# Cricetulus griseus I79_016238 – DNA-directed RNA polymerases I and III subunit RPAC1 [G3HYU6]

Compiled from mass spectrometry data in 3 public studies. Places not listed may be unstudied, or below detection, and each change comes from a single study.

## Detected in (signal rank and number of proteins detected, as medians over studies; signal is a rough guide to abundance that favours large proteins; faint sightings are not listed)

  CHO-K1 cells | #1100 of 4400 (3 studies, 1100 to 1300)
  CHO-K1GS cells | #1200 of 4700 (1 study)

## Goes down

  stationary phase (168 h) vs exponential growth phase (96 h) — non-antibody-producing CHO-K1GS cells grown in shake-flask culture — 1.5x (n=4)